# Ferredoxin-dependent glutamate synthase 1 (MSMEG_6459), Mycolicibacterium smegmatis

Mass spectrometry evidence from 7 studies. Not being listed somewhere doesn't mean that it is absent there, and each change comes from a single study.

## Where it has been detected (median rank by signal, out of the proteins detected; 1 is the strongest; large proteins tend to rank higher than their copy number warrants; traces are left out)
  cultured cells [#470 of 3200 (6 studies, 150 to 1900)]

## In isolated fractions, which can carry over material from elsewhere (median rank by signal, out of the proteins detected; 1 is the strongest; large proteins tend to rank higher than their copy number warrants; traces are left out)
  cultured cells, soluble fraction [#26 of 1600 (1 study)]

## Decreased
  Mycolicibacterium smegmatis MC2 155 cultures grown in 7H9 medium; heat shock 45 °C for 3 h vs 37 °C, wild type: 2.4× (n=3)